Title: GCS2 (Alpha-glucosidase 2) in Arabidopsis thaliana

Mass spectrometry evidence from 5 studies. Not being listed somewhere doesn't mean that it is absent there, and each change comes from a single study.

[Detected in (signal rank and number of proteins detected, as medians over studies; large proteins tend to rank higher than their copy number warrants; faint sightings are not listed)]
  root  no. 2700 of 7100 (4 studies, 1800 to 4900)

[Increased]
  Arabidopsis thaliana Col-0 plants | nitrogen starvation vs control with nitrogen | 5.2× (n=4)
  Arabidopsis thaliana plants | nitrogen starvation vs control with nitrogen, in atg5 knockout | 5.9× (n=4)
  Arabidopsis thaliana plants | nitrogen starvation vs control with nitrogen, in atg7 knockout | 5.6× (n=4)
  Arabidopsis thaliana plants | carbon starvation vs control with carbon, in atg8 nine-gene mutant | 1.6× (n=4)
  Arabidopsis thaliana plants | nitrogen starvation vs control with nitrogen, in atg8 nine-gene mutant | 3.1× (n=4)